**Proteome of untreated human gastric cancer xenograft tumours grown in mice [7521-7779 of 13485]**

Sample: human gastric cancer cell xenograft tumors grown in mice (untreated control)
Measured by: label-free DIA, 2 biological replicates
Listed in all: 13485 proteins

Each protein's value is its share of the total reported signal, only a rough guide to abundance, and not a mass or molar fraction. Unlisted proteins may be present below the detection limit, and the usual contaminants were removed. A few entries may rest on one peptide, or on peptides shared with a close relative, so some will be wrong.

7521. ALG3 from Homo sapiens	8.8 ppm
7522. Tor1b from Mus musculus	8.8 ppm
7523. Cpxm1 from Mus musculus	8.8 ppm
7524. Lactb2 from Mus musculus	8.8 ppm
7525. Sorbs3 from Mus musculus	8.8 ppm
7526. Zfpl1 from Mus musculus	8.8 ppm
7527. C1orf50 from Homo sapiens	8.8 ppm
7528. CTF1 from Homo sapiens	8.8 ppm
7529. Pfas from Mus musculus	8.8 ppm
7530. Ptprb from Mus musculus	8.8 ppm
7531. Wnk1 from Mus musculus	8.8 ppm
7532. Prcp from Mus musculus	8.8 ppm
7533. Bacc1 from Mus musculus	8.8 ppm
7534. PTPMT1 from Homo sapiens	8.8 ppm
7535. Gmpr2 from Mus musculus	8.8 ppm
7536. Ndufb10 from Mus musculus	8.8 ppm
7537. MRTFB from Homo sapiens	8.8 ppm
7538. Cryzl1 from Mus musculus	8.8 ppm
7539. MRPS12 from Homo sapiens	8.8 ppm
7540. TMEM41A from Homo sapiens	8.8 ppm
7541. SAMD1 from Homo sapiens	8.8 ppm
7542. RGS3 from Homo sapiens	8.8 ppm
7543. Ankrd13a from Mus musculus	8.7 ppm
7544. CTDNEP1 from Homo sapiens	8.7 ppm
7545. Inpp4a from Mus musculus	8.7 ppm
7546. AGGF1 from Homo sapiens	8.7 ppm
7547. Hectd1 from Mus musculus	8.7 ppm
7548. FGD6 from Homo sapiens	8.7 ppm
7549. Larp7 from Mus musculus	8.7 ppm
7550. Apex1 from Mus musculus	8.7 ppm
7551. MED10 from Homo sapiens	8.7 ppm
7552. Nsun2 from Mus musculus	8.7 ppm
7553. STIM2 from Homo sapiens	8.7 ppm
7554. TMEM129 from Homo sapiens	8.7 ppm
7555. USP40 from Homo sapiens	8.7 ppm
7556. Smap2 from Mus musculus	8.7 ppm
7557. CLN6 from Homo sapiens	8.7 ppm
7558. IL17RA from Homo sapiens	8.7 ppm
7559. PLIN2 from Homo sapiens	8.7 ppm
7560. ALG13 from Homo sapiens	8.7 ppm
7561. Lcat from Mus musculus	8.7 ppm
7562. MED26 from Homo sapiens	8.7 ppm
7563. mt-Co3 from Mus musculus	8.7 ppm
7564. GFM2 from Homo sapiens	8.7 ppm
7565. F11r from Mus musculus	8.7 ppm
7566. Acsl3 from Mus musculus	8.7 ppm
7567. Cyp2f2 from Mus musculus	8.7 ppm
7568. Tnip2 from Mus musculus	8.7 ppm
7569. Rbl2 from Mus musculus	8.7 ppm
7570. GINS1 from Homo sapiens	8.6 ppm
7571. TCEAL1 from Homo sapiens	8.6 ppm
7572. Vps53 from Mus musculus	8.6 ppm
7573. SPG21 from Homo sapiens	8.6 ppm
7574. POLE4 from Homo sapiens	8.6 ppm
7575. ETS1 from Homo sapiens	8.6 ppm
7576. Parp12 from Mus musculus	8.6 ppm
7577. FASTKD1 from Homo sapiens	8.6 ppm
7578. SCN9A from Homo sapiens	8.6 ppm
7579. CNTRL from Homo sapiens	8.6 ppm
7580. TTC39A from Homo sapiens	8.6 ppm
7581. Nlrx1 from Mus musculus	8.6 ppm
7582. Ero1a from Mus musculus	8.6 ppm
7583. Vwa1 from Mus musculus	8.6 ppm
7584. Cpne1 from Mus musculus	8.6 ppm
7585. Ndufa6 from Mus musculus	8.6 ppm
7586. Msl1 from Mus musculus	8.6 ppm
7587. Galns from Mus musculus	8.6 ppm
7588. Pld3 from Mus musculus	8.6 ppm
7589. TFPI from Homo sapiens	8.6 ppm
7590. Srgap2 from Mus musculus	8.6 ppm
7591. HIP1 from Homo sapiens	8.6 ppm
7592. BTBD10 from Homo sapiens	8.6 ppm
7593. Pdlim4 from Mus musculus	8.6 ppm
7594. Rpa3 from Mus musculus	8.6 ppm
7595. TUBGCP4 from Homo sapiens	8.6 ppm
7596. Enpp1 from Mus musculus	8.6 ppm
7597. Nt5c3b from Mus musculus	8.6 ppm
7598. Sdf2l1 from Mus musculus	8.6 ppm
7599. MPHOSPH8 from Homo sapiens	8.6 ppm
7600. Trim56 from Mus musculus	8.6 ppm
7601. Psmc3 from Mus musculus	8.6 ppm
7602. ZDHHC4 from Homo sapiens	8.6 ppm
7603. Fli1 from Mus musculus	8.6 ppm
7604. UBIAD1 from Homo sapiens	8.6 ppm
7605. Ig heavy chain V region 914 (P18527) from Mus musculus	8.5 ppm
7606. RAPGEF6 from Homo sapiens	8.5 ppm
7607. Dkc1 from Mus musculus	8.5 ppm
7608. Ipo11 from Mus musculus	8.5 ppm
7609. Itga2b from Mus musculus	8.5 ppm
7610. BRD1 from Homo sapiens	8.5 ppm
7611. CGN from Homo sapiens	8.5 ppm
7612. EIF4ENIF1 from Homo sapiens	8.5 ppm
7613. Fkbp15 from Mus musculus	8.5 ppm
7614. Ig kappa chain V-III region PC 7043 (P01665) from Mus musculus	8.5 ppm
7615. Cd84 from Mus musculus	8.5 ppm
7616. Phactr4 from Mus musculus	8.5 ppm
7617. Sun2 from Mus musculus	8.5 ppm
7618. Lrrc57 from Mus musculus	8.5 ppm
7619. Abcg2 from Mus musculus	8.5 ppm
7620. Cma1 from Mus musculus	8.5 ppm
7621. GTF2E1 from Homo sapiens	8.5 ppm
7622. ZHX1 from Homo sapiens	8.5 ppm
7623. RCCD1 from Homo sapiens	8.5 ppm
7624. Ap1m1 from Mus musculus	8.5 ppm
7625. Pon2 from Mus musculus	8.5 ppm
7626. Mpig6b from Mus musculus	8.5 ppm
7627. TPST2 from Homo sapiens	8.5 ppm
7628. Ash2l from Mus musculus	8.5 ppm
7629. PARL from Homo sapiens	8.5 ppm
7630. Cox17 from Mus musculus	8.5 ppm
7631. LRCH2 from Homo sapiens	8.5 ppm
7632. TTC39B from Homo sapiens	8.5 ppm
7633. Chil3 from Mus musculus	8.5 ppm
7634. Tor1aip2 from Mus musculus	8.5 ppm
7635. DUS1L from Homo sapiens	8.5 ppm
7636. OAS3 from Homo sapiens	8.4 ppm
7637. Sart1 from Mus musculus	8.4 ppm
7638. Zfand2b from Mus musculus	8.4 ppm
7639. Pgm3 from Mus musculus	8.4 ppm
7640. Psip1 from Mus musculus	8.4 ppm
7641. Znf830 from Mus musculus	8.4 ppm
7642. HIC1 from Homo sapiens	8.4 ppm
7643. Cyp1b1 from Mus musculus	8.4 ppm
7644. Ces2e from Mus musculus	8.4 ppm
7645. Adpgk from Mus musculus	8.4 ppm
7646. Snw1 from Mus musculus	8.4 ppm
7647. Ubac2 from Mus musculus	8.4 ppm
7648. PLXNB2 from Homo sapiens	8.4 ppm
7649. Cmas from Mus musculus	8.4 ppm
7650. FGD1 from Homo sapiens	8.4 ppm
7651. Abhd4 from Mus musculus	8.4 ppm
7652. Lyz2 from Mus musculus	8.4 ppm
7653. MED13L from Homo sapiens	8.4 ppm
7654. GNA15 from Homo sapiens	8.4 ppm
7655. Zfand3 from Mus musculus	8.4 ppm
7656. CTH from Homo sapiens	8.4 ppm
7657. Uchl3 from Mus musculus	8.4 ppm
7658. Trub1 from Mus musculus	8.4 ppm
7659. MAP2 from Homo sapiens	8.4 ppm
7660. EHD3 from Homo sapiens	8.4 ppm
7661. Kdm2b from Mus musculus	8.3 ppm
7662. Nudcd2 from Mus musculus	8.3 ppm
7663. Esam from Mus musculus	8.3 ppm
7664. Lmod2 from Mus musculus	8.3 ppm
7665. TRAM2 from Homo sapiens	8.3 ppm
7666. ERCC1 from Homo sapiens	8.3 ppm
7667. CEBPB from Homo sapiens	8.3 ppm
7668. Usp47 from Mus musculus	8.3 ppm
7669. Mtx2 from Mus musculus	8.3 ppm
7670. ZBTB11 from Homo sapiens	8.3 ppm
7671. NAAA from Homo sapiens	8.3 ppm
7672. GXYLT1 from Homo sapiens	8.3 ppm
7673. DIPK2A from Homo sapiens	8.3 ppm
7674. Ak3 from Mus musculus	8.3 ppm
7675. RAD1 from Homo sapiens	8.3 ppm
7676. Mup3 from Mus musculus	8.3 ppm
7677. Hspa12b from Mus musculus	8.3 ppm
7678. Cbl from Mus musculus	8.3 ppm
7679. Cyth4 from Mus musculus	8.3 ppm
7680. ALG11 from Homo sapiens	8.3 ppm
7681. DGKA from Homo sapiens	8.3 ppm
7682. WAC from Homo sapiens	8.3 ppm
7683. Ppp1r21 from Mus musculus	8.3 ppm
7684. Rassf8 from Mus musculus	8.3 ppm
7685. CADPS2 from Homo sapiens	8.3 ppm
7686. Nln from Mus musculus	8.3 ppm
7687. ADAM15 from Homo sapiens	8.3 ppm
7688. Prx from Mus musculus	8.3 ppm
7689. MAT1A from Homo sapiens	8.3 ppm
7690. Cnp from Mus musculus	8.2 ppm
7691. USP38 from Homo sapiens	8.2 ppm
7692. ZMYM2 from Homo sapiens	8.2 ppm
7693. ANKRD20A8P from Homo sapiens	8.2 ppm
7694. Casp6 from Mus musculus	8.2 ppm
7695. SEC14L1 from Homo sapiens	8.2 ppm
7696. FGA from Homo sapiens	8.2 ppm
7697. Lrrc47 from Mus musculus	8.2 ppm
7698. Gyg1 from Mus musculus	8.2 ppm
7699. Msra from Mus musculus	8.2 ppm
7700. Ppp2r1a from Mus musculus	8.2 ppm
7701. GAMT from Homo sapiens	8.2 ppm
7702. Crlf3 from Mus musculus	8.2 ppm
7703. OSGEPL1 from Homo sapiens	8.2 ppm
7704. F5 from Mus musculus	8.2 ppm
7705. CFAP36 from Homo sapiens	8.2 ppm
7706. Uncharacterized protein C11orf98 homolog (Q9D937) from Mus musculus	8.2 ppm
7707. CEP97 from Homo sapiens	8.2 ppm
7708. Grpel1 from Mus musculus	8.2 ppm
7709. SMC5 from Homo sapiens	8.2 ppm
7710. Txnl1 from Mus musculus	8.2 ppm
7711. MED12 from Homo sapiens	8.2 ppm
7712. Xaf1 from Mus musculus	8.2 ppm
7713. RNF170 from Homo sapiens	8.2 ppm
7714. PIAS2 from Homo sapiens	8.2 ppm
7715. EP400 from Homo sapiens	8.2 ppm
7716. INPP5F from Homo sapiens	8.1 ppm
7717. TSEN54 from Homo sapiens	8.1 ppm
7718. Csf1r from Mus musculus	8.1 ppm
7719. LPGAT1 from Homo sapiens	8.1 ppm
7720. MTCL1 from Homo sapiens	8.1 ppm
7721. Thbs4 from Mus musculus	8.1 ppm
7722. CYP2U1 from Homo sapiens	8.1 ppm
7723. SYS1 from Homo sapiens	8.1 ppm
7724. SEC22A from Homo sapiens	8.1 ppm
7725. Plrg1 from Mus musculus	8.1 ppm
7726. Protein C19orf12 homolog (Q8WUR0) from Mus musculus	8.1 ppm
7727. RILP from Homo sapiens	8.1 ppm
7728. Impact from Mus musculus	8.1 ppm
7729. Tdrd7 from Mus musculus	8.1 ppm
7730. Git2 from Mus musculus	8.1 ppm
7731. GPSM2 from Homo sapiens	8.1 ppm
7732. SPICE1 from Homo sapiens	8.1 ppm
7733. RTN2 from Homo sapiens	8.1 ppm
7734. Uba6 from Mus musculus	8.1 ppm
7735. Hbb-bh0/Hbb-bh1 from Mus musculus	8.1 ppm
7736. KCNQ5 from Homo sapiens	8.1 ppm
7737. WIPI1 from Homo sapiens	8.1 ppm
7738. Gatd1 from Mus musculus	8.1 ppm
7739. Plscr3 from Mus musculus	8.1 ppm
7740. ICE1 from Homo sapiens	8.1 ppm
7741. SUFU from Homo sapiens	8.1 ppm
7742. Rras from Mus musculus	8.1 ppm
7743. MKLN1 from Homo sapiens	8.1 ppm
7744. Ptk7 from Mus musculus	8.1 ppm
7745. PTCD1 from Homo sapiens	8.1 ppm
7746. LMAN2L from Homo sapiens	8.1 ppm
7747. ING5 from Homo sapiens	8.1 ppm
7748. FERMT1 from Homo sapiens	8.1 ppm
7749. ZDHHC6 from Homo sapiens	8.1 ppm
7750. PBLD from Homo sapiens	8.1 ppm
7751. AREL1 from Homo sapiens	8.1 ppm
7752. WDR54 from Homo sapiens	8.1 ppm
7753. Fuca1 from Mus musculus	8.1 ppm
7754. NKAP from Homo sapiens	8.1 ppm
7755. ABCB8 from Homo sapiens	8.1 ppm
7756. FPGS from Homo sapiens	8.1 ppm
7757. IPP from Homo sapiens	8.1 ppm
7758. UGCG from Homo sapiens	8 ppm
7759. GM2A from Homo sapiens	8 ppm
7760. COL4A3 from Homo sapiens	8 ppm
7761. Acp5 from Mus musculus	8 ppm
7762. Sema4a from Mus musculus	8 ppm
7763. NUDT22 from Homo sapiens	8 ppm
7764. SLC9A6 from Homo sapiens	8 ppm
7765. IFT74 from Homo sapiens	8 ppm
7766. Ubap2l from Mus musculus	8 ppm
7767. TRPS1 from Homo sapiens	8 ppm
7768. TRIT1 from Homo sapiens	8 ppm
7769. NF1 from Homo sapiens	8 ppm
7770. NGRN from Homo sapiens	8 ppm
7771. Npepps from Mus musculus	8 ppm
7772. ABCC5 from Homo sapiens	8 ppm
7773. ARHGAP26 from Homo sapiens	8 ppm
7774. Scamp1 from Mus musculus	8 ppm
7775. Enpp4 from Mus musculus	8 ppm
7776. FPGT from Homo sapiens	8 ppm
7777. Ig heavy chain V region (P01741) from Mus musculus	8 ppm
7778. NHSL1 from Homo sapiens	8 ppm
7779. NEK3 from Homo sapiens	8 ppm